**At1g27752 – Ubiquitin system component Cue protein in Arabidopsis thaliana [AT1G27752]**

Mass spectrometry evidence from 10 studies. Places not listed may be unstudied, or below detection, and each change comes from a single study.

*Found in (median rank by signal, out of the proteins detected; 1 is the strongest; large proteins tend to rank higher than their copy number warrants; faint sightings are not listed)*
• seedling | no. 2700 of 5800 (3 studies, 600 to 4400)
• whole plant | no. 4800 of 8500 (2 studies, 3700 to 5900)
• root | no. 4500 of 7300 (2 studies, 4000 to 5100)
• seed | no. 5000 of 7800 (1 study)

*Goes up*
• 3-day-old Arabidopsis thaliana seedlings | heterozygous uS10c deletion vs wild type | 36x (n=3)
• seedlings of Arabidopsis thaliana Col-0 | 150 mM NaCl for 2 days vs untreated, in Col-0 | 1.7x (n=3)

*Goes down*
• Arabidopsis thaliana plants | nitrogen starvation vs control with nitrogen, in atg7 knockout | 2.7x (n=4)
• Arabidopsis thaliana plants | nitrogen starvation vs control with nitrogen, in atg8 nine-gene mutant | 2.2x (n=4)